**CHLRE_12g519550v5, Uncharacterized protein, Chlamydomonas reinhardtii**

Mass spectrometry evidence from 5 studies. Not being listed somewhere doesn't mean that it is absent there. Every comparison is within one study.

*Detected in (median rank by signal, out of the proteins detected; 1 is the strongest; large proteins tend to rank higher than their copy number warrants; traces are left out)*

- cultured cells: rank 3000 of 7100 (3 studies, 2200 to 4400)

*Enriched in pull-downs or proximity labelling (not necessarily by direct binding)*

- HA-tagged uS3 pull-down (chloramphenicol) vs wild-type untagged control pull-down, in anti-HA pull-downs from Chlamydomonas reinhardtii cells: quantified only in uS3 chloramphenicol (n=3)
- uL5c-HA pull-down vs untagged control, both at 25 °C, in anti-HA pull-downs of plastid ribosomes (uL5c-HA) from Chlamydomonas reinhardtii CC-1690 cells vs anti-HA pull-downs from Chlamydomonas reinhardtii CC-1690 cells without HA-tagged protein: quantified only in L5-HA 25C (n=3)
- uL5c-HA pull-down vs untagged control, both after 15 min at 40 °C, in anti-HA pull-downs of plastid ribosomes (uL5c-HA) from Chlamydomonas reinhardtii CC-1690 cells vs anti-HA pull-downs from Chlamydomonas reinhardtii CC-1690 cells without HA-tagged protein: quantified only in L5-HA 15 min heat (n=3)